## Two-component system DNA-binding response regulator (SCO4792), Streptomyces coelicolor

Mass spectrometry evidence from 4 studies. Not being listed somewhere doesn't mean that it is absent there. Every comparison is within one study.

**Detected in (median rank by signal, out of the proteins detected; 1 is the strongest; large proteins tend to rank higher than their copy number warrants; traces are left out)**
  cultured cells [no. 760 of 1900 (4 studies, 660 to 1000)]

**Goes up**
  strain 2H1I vs wild type, in Streptomyces coelicolor colonies grown on SFM agar: 1.6× (n=3)
  strain 9H1A vs wild type, in Streptomyces coelicolor colonies grown on SFM agar: 1.6× (n=3)
  atrA overexpression vs empty vector, both in scbA deletion strain, 27 h, in Streptomyces coelicolor A3(2) scbA deletion strains grown on solid 79NG medium: 1.5× (n=3)